## Protein abundance in untreated wild-type Saccharomyces cerevisiae cells in synthetic glucose medium [1-207 of 3729]

Wild-type budding yeast cells were grown to mid-log phase in synthetic complete medium with glucose and harvested without treatment. Whole-cell lysates were digested and measured by label-free mass spectrometry. In this study these cells serve as the baseline for ER stress and Rpn4-deletion experiments.

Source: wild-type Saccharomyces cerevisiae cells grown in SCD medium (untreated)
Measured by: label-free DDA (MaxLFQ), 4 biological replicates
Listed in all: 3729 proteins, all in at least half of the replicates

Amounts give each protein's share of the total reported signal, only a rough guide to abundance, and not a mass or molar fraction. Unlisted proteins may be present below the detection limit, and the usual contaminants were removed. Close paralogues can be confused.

Glyceraldehyde-3-phosphate dehydrogenase 3 (TDH3): 41000 ppm; Enolase 2 (ENO2): 33000 ppm; Pyruvate decarboxylase isozyme 1 (PDC1): 29000 ppm; Elongation factor 1-alpha (TEF1): 23000 ppm; Pyruvate kinase 1 (CDC19): 22000 ppm; Heat shock protein SSA2 (SSA2): 20000 ppm; Phosphoglycerate kinase (PGK1): 19000 ppm; Ribosome-associated molecular chaperone SSB1 (SSB1): 16000 ppm; Alcohol dehydrogenase 1 (ADH1): 15000 ppm; Fructose-bisphosphate aldolase (FBA1): 14000 ppm; Elongation factor 2 (EFT1): 14000 ppm; Elongation factor 3A (YEF3): 10000 ppm; ATP-dependent molecular chaperone HSC82 (HSC82): 9600 ppm; Phosphoglycerate mutase 1 (GPM1): 8900 ppm; 5-methyltetrahydropteroyltriglutamate--homocysteine methyltransferase (MET6): 8500 ppm; Large ribosomal subunit protein uL4A (RPL4A): 8400 ppm; Small ribosomal subunit protein uS3 (RPS3): 7500 ppm; Large ribosomal subunit protein uL3 (RPL3): 7500 ppm; Large ribosomal subunit protein eL8B (RPL8B): 7300 ppm; Small ribosomal subunit protein uS13B (RPS18B/RPS18A): 7100 ppm; Small ribosomal subunit protein RACK1 (ASC1): 6900 ppm; Small ribosomal subunit protein eS1B (RPS1B): 6800 ppm; Small ribosomal subunit protein eS4B (RPS4B/RPS4A): 6300 ppm; Large ribosomal subunit protein uL10 (RPP0): 6200 ppm; Adenosylhomocysteinase (SAH1): 6100 ppm; Small ribosomal subunit protein uS2A (RPS0A): 6100 ppm; Triosephosphate isomerase (TPI1): 5700 ppm; Fatty acid synthase subunit alpha (FAS2): 5500 ppm; Small ribosomal subunit protein uS9B (RPS16B/RPS16A): 5500 ppm; Small ribosomal subunit protein uS5 (RPS2): 5500 ppm.
Fatty acid synthase subunit beta (FAS1): 5400 ppm; Large ribosomal subunit protein uL11B (RPL12B/RPL12A): 5300 ppm; Small ribosomal subunit protein eS7A (RPS7A): 5300 ppm; Plasma membrane ATPase 1 (PMA1/PMA2): 5100 ppm; Acetyl-CoA carboxylase (ACC1): 5100 ppm; Large ribosomal subunit protein uL30A (RPL7A): 5000 ppm; Large ribosomal subunit protein uL2B (RPL2B/RPL2A): 4900 ppm; Magnesium-activated aldehyde dehydrogenase, cytosolic (ALD6): 4700 ppm; Glucose-6-phosphate isomerase (PGI1): 4600 ppm; Large ribosomal subunit protein uL22B (RPL17B): 4400 ppm; Heat shock protein homolog SSE1 (SSE1): 4400 ppm; ATP-dependent RNA helicase eIF4A (TIF1): 4400 ppm; Large ribosomal subunit protein uL18 (RPL5): 4400 ppm; Small ribosomal subunit protein eS21B (RPS21B): 4300 ppm; Small ribosomal subunit protein uS7 (RPS5): 4100 ppm; Large ribosomal subunit protein uL6A (RPL9A): 4000 ppm; Small ribosomal subunit protein eS6B (RPS6B/RPS6A): 4000 ppm; Ketol-acid reductoisomerase, mitochondrial (ILV5): 4000 ppm; Small ribosomal subunit protein uS4B (RPS9B): 4000 ppm; Actin (ACT1): 3900 ppm; Small ribosomal subunit protein eS19B (RPS19B/RPS19A): 3900 ppm; Peroxiredoxin AHP1 (AHP1): 3900 ppm; Eukaryotic translation initiation factor 5A-1 (HYP2): 3800 ppm; Large ribosomal subunit protein eL13B (RPL13B): 3800 ppm; Small ribosomal subunit protein uS11A (RPS14A): 3800 ppm; Elongation factor 1-beta (EFB1): 3800 ppm; Small ribosomal subunit protein uS10 (RPS20): 3700 ppm; Large ribosomal subunit protein eL6B (RPL6B): 3700 ppm; Import motor subunit, mitochondrial (SSC1): 3700 ppm; Small ribosomal subunit protein eS12 (RPS12): 3600 ppm.
Large ribosomal subunit protein uL24B (RPL26B): 3600 ppm; Large ribosomal subunit protein uL1B (RPL1B/RPL1A): 3500 ppm; Small ribosomal subunit protein uS15 (RPS13): 3400 ppm; Large ribosomal subunit protein uL13B (RPL16B): 3400 ppm; Large ribosomal subunit protein eL20B (RPL20B/RPL20A): 3300 ppm; 6-phosphogluconate dehydrogenase, decarboxylating 1 (GND1): 3300 ppm; Small ribosomal subunit protein eS10A (RPS10A/RPS10B): 3300 ppm; Translationally-controlled tumor protein homolog (TMA19): 3300 ppm; Suppressor protein STM1 (STM1): 3200 ppm; Ubiquitin-ribosomal protein eS31 fusion protein (RPS31/RPL40B/RPL40A/…): 3200 ppm; Elongation factor 1-gamma 2 (TEF4): 3200 ppm; Large ribosomal subunit protein uL16 (RPL10): 3200 ppm; S-adenosylmethionine synthase 2 (SAM2): 3100 ppm; Large ribosomal subunit protein eL27B (RPL27B/RPL27A): 3100 ppm; Large ribosomal subunit protein eL31A (RPL31A): 3100 ppm; Small ribosomal subunit protein eS24B (RPS24B/RPS24A): 3000 ppm; Heat shock protein 60, mitochondrial (HSP60): 3000 ppm; Small ribosomal subunit protein eS17B (RPS17B/RPS17A): 3000 ppm; Glycerol-1-phosphate phosphohydrolase 1 (GPP1): 3000 ppm; Small ribosomal subunit protein eS8B (RPS8B/RPS8A): 2900 ppm; Large ribosomal subunit protein P2B (RPP2B): 2900 ppm; Mannose-1-phosphate guanyltransferase (PSA1): 2900 ppm; Large ribosomal subunit protein eL21A (RPL21A): 2800 ppm; Polyadenylate-binding protein, cytoplasmic and nuclear (PAB1): 2800 ppm; NADP-specific glutamate dehydrogenase 1 (GDH1): 2700 ppm; Hexokinase-2 (HXK2): 2700 ppm; Flavohemoprotein (YHB1): 2600 ppm; Small ribosomal subunit protein eS27B (RPS27B/RPS27A): 2600 ppm; Small ribosomal subunit protein uS17B (RPS11B/RPS11A): 2600 ppm; Superoxide dismutase [Cu-Zn] (SOD1): 2600 ppm.
Large ribosomal subunit protein eL14B (RPL14B/RPL14A): 2600 ppm; Transketolase 1 (TKL1): 2600 ppm; Small ribosomal subunit protein uS8B (RPS22B/RPS22A): 2600 ppm; Protein ZEO1 (ZEO1): 2600 ppm; V-type proton ATPase catalytic subunit A (VMA1): 2500 ppm; Large ribosomal subunit protein uL5B (RPL11B/RPL11A): 2500 ppm; Large ribosomal subunit protein uL29B (RPL35B/RPL35A): 2500 ppm; Large ribosomal subunit protein P2A (RPP2A): 2500 ppm; Large ribosomal subunit protein eL30 (RPL30): 2400 ppm; Transposon Ty1-PR1 Gag-Pol polyprotein (TY1B-PR1): 2400 ppm; Peptidyl-prolyl cis-trans isomerase (CPR1): 2400 ppm; Peroxiredoxin TSA1 (TSA1): 2300 ppm; Small ribosomal subunit protein eS25A (RPS25A): 2300 ppm; Protein BMH1 (BMH1): 2300 ppm; Inorganic pyrophosphatase (IPP1): 2300 ppm; ATP-dependent 6-phosphofructokinase subunit alpha (PFK1): 2300 ppm; Large ribosomal subunit protein eL18B (RPL18B/RPL18A): 2200 ppm; ATP synthase subunit beta, mitochondrial (ATP2): 2200 ppm; Large ribosomal subunit protein eL15A (RPL15A): 2200 ppm; Large ribosomal subunit protein uL23 (RPL25): 2200 ppm; Small ribosomal subunit protein eS28A (RPS28A/RPS28B): 2100 ppm; ATP-dependent 6-phosphofructokinase subunit beta (PFK2): 2100 ppm; Glutamate--tRNA ligase, cytoplasmic (GUS1): 2000 ppm; Cystathionine beta-synthase (CYS4): 2000 ppm; Large ribosomal subunit protein eL19 (RPL19B/RPL19A): 2000 ppm; Carbamoyl phosphate synthase arginine-specific large chain (CPA2): 2000 ppm; Small ribosomal subunit protein uS19 (RPS15): 1900 ppm; Acetyl-coenzyme A synthetase 2 (ACS2): 1900 ppm; Histone H2B.2 (HTB2/HTB1): 1900 ppm; Small ribosomal subunit protein eS26A (RPS26A): 1900 ppm.
Transaldolase (TAL1): 1800 ppm; V-type proton ATPase subunit B (VMA2): 1800 ppm; Serine hydroxymethyltransferase, cytosolic (SHM2): 1800 ppm; Multifunctional protein URA2 (URA2): 1800 ppm; Large ribosomal subunit protein eL32 (RPL32): 1800 ppm; Ribosome-associated complex subunit SSZ1 (SSZ1): 1800 ppm; Argininosuccinate synthase (ARG1): 1800 ppm; Alanine--tRNA ligase, mitochondrial (ALA1): 1700 ppm; Valine--tRNA ligase, mitochondrial (VAS1): 1700 ppm; Non-selective voltage-gated ion channel 1 (POR1): 1700 ppm; Large ribosomal subunit protein eL22A (RPL22A): 1700 ppm; Endoplasmic reticulum chaperone BiP (KAR2): 1700 ppm; Glycine--tRNA ligase 1, mitochondrial (GRS1): 1700 ppm; Phosphomannomutase (SEC53): 1700 ppm; Lysine--tRNA ligase, cytoplasmic (KRS1): 1600 ppm; ATP synthase subunit alpha, mitochondrial (ATP1): 1600 ppm; Protein SCP160 (SCP160): 1600 ppm; GMP synthase [glutamine-hydrolyzing] (GUA1): 1600 ppm; Large ribosomal subunit protein uL15 (RPL28): 1600 ppm; Cystathionine gamma-lyase (CYS3): 1600 ppm; Phospho-2-dehydro-3-deoxyheptonate aldolase, tyrosine-inhibited (ARO4): 1600 ppm; Glyceraldehyde-3-phosphate dehydrogenase 2 (TDH2): 1600 ppm; Protein disulfide-isomerase (PDI1): 1500 ppm; Large ribosomal subunit protein P1A (RPP1A): 1500 ppm; Aspartate-semialdehyde dehydrogenase (HOM2): 1500 ppm; Heat shock protein STI1 (STI1): 1400 ppm; Aspartate--tRNA ligase, cytoplasmic (DPS1): 1400 ppm; S-adenosylmethionine synthase 1 (SAM1): 1400 ppm; Threonine synthase (THR4): 1400 ppm; Heat shock protein SSA1 (SSA1): 1300 ppm.
Importin subunit beta-4 (KAP123): 1300 ppm; Leucine--tRNA ligase, cytoplasmic (CDC60): 1300 ppm; ADP,ATP carrier protein 2 (PET9): 1300 ppm; Hydroxymethylglutaryl-CoA synthase (ERG13): 1300 ppm; Large ribosomal subunit protein eL36A (RPL36A): 1300 ppm; 3-isopropylmalate dehydratase (LEU1): 1300 ppm; Adenosine kinase (ADO1): 1300 ppm; Nascent polypeptide-associated complex subunit alpha (EGD2): 1300 ppm; Isoleucine--tRNA ligase, cytoplasmic (ILS1): 1300 ppm; Farnesyl pyrophosphate synthase (ERG20): 1200 ppm; Aconitate hydratase, mitochondrial (ACO1): 1200 ppm; Homoserine dehydrogenase (HOM6): 1200 ppm; Serine--tRNA ligase, cytoplasmic (SES1): 1200 ppm; Small ribosomal subunit protein uS14B (RPS29B): 1200 ppm; Obg-like ATPase 1 (OLA1): 1200 ppm; Inosine-5'-monophosphate dehydrogenase 3 (IMD3): 1100 ppm; Nuclear segregation protein BFR1 (BFR1): 1100 ppm; Large ribosomal subunit protein eL38 (RPL38): 1100 ppm; GTP-binding nuclear protein GSP1/CNR1 (GSP1): 1100 ppm; ATP-dependent RNA helicase DED1 (DED1): 1100 ppm; Acetyl-CoA acetyltransferase (ERG10): 1100 ppm; Nascent polypeptide-associated complex subunit beta-1 (EGD1): 1100 ppm; Asparagine synthetase [glutamine-hydrolyzing] 1 (ASN1): 1100 ppm; Large ribosomal subunit protein eL33A (RPL33A): 1100 ppm; Phosphoribosylformylglycinamidine synthase (ADE6): 1100 ppm; Large ribosomal subunit protein uL14B (RPL23B/RPL23A): 1000 ppm; Trehalose synthase complex regulatory subunit TSL1 (TSL1): 1000 ppm; Eukaryotic translation initiation factor 3 subunit A (RPG1): 1000 ppm; Large ribosomal subunit protein uL13A (RPL16A): 1000 ppm; Threonine--tRNA ligase, cytoplasmic (THS1): 1000 ppm.
Pentafunctional AROM polypeptide (ARO1): 1000 ppm; Histone H4 (HHF1): 1000 ppm; Adenylate kinase (ADK1): 990 ppm; Tryptophan synthase (TRP5): 990 ppm; Asparagine--tRNA ligase, cytoplasmic (DED81): 980 ppm; Small ribosomal subunit protein eS7B (RPS7B): 980 ppm; tRNA-aminoacylation cofactor ARC1 (ARC1): 970 ppm; Mitochondrial protein import protein MAS5 (YDJ1): 970 ppm; Aspartate aminotransferase, cytoplasmic (AAT2): 960 ppm; Uracil phosphoribosyltransferase (FUR1): 960 ppm; Putative proline--tRNA ligase YHR020W (YHR020W): 940 ppm; Low specificity L-threonine aldolase (GLY1): 940 ppm; Large ribosomal subunit protein eL34A (RPL34A/RPL34B): 940 ppm; Enolase 1 (ENO1): 930 ppm; Cell division control protein 48 (CDC48): 930 ppm; ATP-dependent RNA helicase SUB2 (SUB2): 920 ppm; Branched-chain-amino-acid aminotransferase, mitochondrial (BAT1): 920 ppm; Sterol 24-C-methyltransferase ERG6 (ERG6): 920 ppm; Homocitrate synthase, mitochondrial (LYS21): 910 ppm; Large ribosomal subunit protein eL6A (RPL6A): 910 ppm; Arginine--tRNA ligase, cytoplasmic (YDR341C): 900 ppm; FK506-binding protein 1 (FPR1): 890 ppm; Small ribosomal subunit protein eS1A (RPS1A): 890 ppm; Histidine biosynthesis trifunctional protein (HIS4): 890 ppm; Acetolactate synthase catalytic subunit, mitochondrial (ILV2): 880 ppm; Methionine--tRNA ligase, cytoplasmic (MES1): 870 ppm; C-1-tetrahydrofolate synthase, cytoplasmic (ADE3): 870 ppm.

The most abundant proteins are glycolytic and fermentative enzymes (TDH3, ENO2, PDC1, CDC19, PGK1, ADH1), translation elongation factors (TEF1, EFT1, YEF3), Hsp70 chaperones and many ribosomal proteins. This fits yeast fermenting glucose during rapid growth.